**MCM5 DNA replication licensing factor MCM5, Arabidopsis thaliana**

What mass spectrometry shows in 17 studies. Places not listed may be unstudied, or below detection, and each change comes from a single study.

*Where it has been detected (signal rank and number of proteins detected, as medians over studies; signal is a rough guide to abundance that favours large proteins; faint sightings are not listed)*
• cell suspension culture	rank 1100 of 4800 (1 study)
• cultured cells	rank 1000 of 3500 (3 studies, 950 to 2800)
• embryo	rank 1200 of 1900 (1 study)
• mature pollen	rank 1900 of 3700 (1 study)
• seedling	rank 3000 of 5800 (3 studies, 2000 to 4200)
• root	rank 3900 of 5700 (4 studies, 950 to 4800)
• whole plant	rank 5000 of 7700 (2 studies, 3100 to 6900)

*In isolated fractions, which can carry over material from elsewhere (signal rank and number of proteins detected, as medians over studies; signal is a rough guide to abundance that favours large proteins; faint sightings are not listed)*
• cultured cells, clathrin-coated vesicles	rank 600 of 3400 (1 study)

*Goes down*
• carbon starvation vs control with carbon — Arabidopsis thaliana Col-0 plants — 2× (n=4)
• nitrogen starvation vs control with nitrogen, in atg7 knockout — Arabidopsis thaliana plants — 2.7× (n=4)
• carbon starvation vs control with carbon, in atg8 nine-gene mutant — Arabidopsis thaliana plants — 1.9× (n=4)
• nitrogen starvation vs control with nitrogen, in atg8 nine-gene mutant — Arabidopsis thaliana plants — 1.6× (n=4)

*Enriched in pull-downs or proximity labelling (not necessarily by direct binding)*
• CHR4 pull-down vs YFP alone — GFP-trap pull-downs from nuclei of Arabidopsis thaliana shoot tissue — 4.3× (n=3)